# Bacillus subtilis 5'-nucleotidase YutF (yutF)

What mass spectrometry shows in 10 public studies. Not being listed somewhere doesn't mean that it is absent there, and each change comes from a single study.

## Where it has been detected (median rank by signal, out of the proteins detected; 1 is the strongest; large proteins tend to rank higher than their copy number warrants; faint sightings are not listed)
- pellicle biofilm — no. 730 of 2500 (1 study)
- spores and germinating cells — no. 600 of 1500 (1 study)
- cultured cells — no. 640 of 1700 (6 studies, 460 to 1000)
- spores — no. 730 of 1300 (1 study)

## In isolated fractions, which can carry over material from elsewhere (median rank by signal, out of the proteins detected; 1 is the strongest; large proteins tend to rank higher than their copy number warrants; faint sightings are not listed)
- cultured cells, soluble fraction — no. 260 of 1700 (1 study)

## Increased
- 1 mM diamide for 1 h vs untreated control, in cytosolic proteins of Bacillus subtilis 168 trp+ grown in Belitsky minimal medium: 3.3x (n=3)
- ymcA deletion vs wild type, late exponential phase, in Bacillus subtilis 168 cells grown in LB: 2.1x (n=4)